At2g45060 – Alanine-tRNA ligase, Arabidopsis thaliana

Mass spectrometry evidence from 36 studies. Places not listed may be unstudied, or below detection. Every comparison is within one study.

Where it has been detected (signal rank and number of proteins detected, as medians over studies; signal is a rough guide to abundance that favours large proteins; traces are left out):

  leaf trichomes — #180 of 940 (1 study)
  cultured cells — #1300 of 3500 (3 studies, 710 to 2100)
  seed — #2000 of 7800 (1 study)
  leaf — #1500 of 3700 (3 studies, 1200 to 2500)
  cell suspension culture — #1900 of 4800 (1 study)
  rosette — #2000 of 4600 (2 studies, 1200 to 2900)
  mature pollen — #2100 of 3700 (1 study)
  leaf epidermis (Arabidopsis thaliana with Fusarium graminearum) — #2100 of 3600 (1 study)
  whole plant — #2400 of 4600 (5 studies, 1500 to 2600)
  root — #2900 of 6600 (5 studies, 1900 to 4700)
  dry seed — #1900 of 2800 (1 study)
  seedling — #2700 of 5200 (8 studies, middle half 2200 to 3000)
  shoot — #3200 of 6100 (2 studies, 2700 to 3800)

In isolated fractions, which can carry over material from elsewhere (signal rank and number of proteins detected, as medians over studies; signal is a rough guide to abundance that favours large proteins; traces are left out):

  seed, polysomes — #800 of 5300 (1 study)
  root, plasma membrane — #870 of 4800 (1 study)

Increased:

  leaves of 28-day-old Arabidopsis thaliana plants; pNHP1 line vs wild type: 2.2-fold (n=3)
  leaves of 28-day-old Arabidopsis thaliana plants; pNHP2 line vs wild type: 2-fold (n=3)
  seedlings of Arabidopsis thaliana Col-0; gun1-101 clpc1 double mutant (20 days) vs wild type (11 days): 2.5-fold (n=3)
  Arabidopsis thaliana plants; nitrogen starvation vs control with nitrogen, in atg5 knockout: 3.5-fold (n=4)

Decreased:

  rosette leaves of hydroponically grown Arabidopsis thaliana Col-0 plants; iron deficiency vs control: 2.4-fold (n=4)
  rosette leaves of hydroponically grown Arabidopsis thaliana Col-0 plants; simultaneous copper and iron deficiency vs control: 1.8-fold (n=4)
  whole seedlings of Arabidopsis thaliana Col-0 grown 3 days in the dark; 48 h white light vs 0 h (etiolated): 2.2-fold (n=3)
  whole seedlings of Arabidopsis thaliana Col-0 grown 3 days in the dark; 72 h white light vs 0 h (etiolated): 2-fold (n=3)
  whole seedlings of Arabidopsis thaliana Col-0 grown 3 days in the dark; 96 h white light vs 0 h (etiolated): 2.4-fold (n=3)
  Arabidopsis thaliana Col-0 plants; carbon starvation vs control with carbon: 1.6-fold (n=4)
  Arabidopsis thaliana plants; carbon starvation vs control with carbon, in atg7 knockout: 2-fold (n=4)
  Arabidopsis thaliana plants; nitrogen starvation vs control with nitrogen, in atg7 knockout: 2.1-fold (n=4)
  Arabidopsis thaliana plants; nitrogen starvation vs control with nitrogen, in atg8 nine-gene mutant: 2.5-fold (n=4)

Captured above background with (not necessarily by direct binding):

  anti-GFP pull-downs from three-week-old Arabidopsis thaliana plants; SWP73A-YFP pull-down vs YFP-only control: 2-fold (n=6)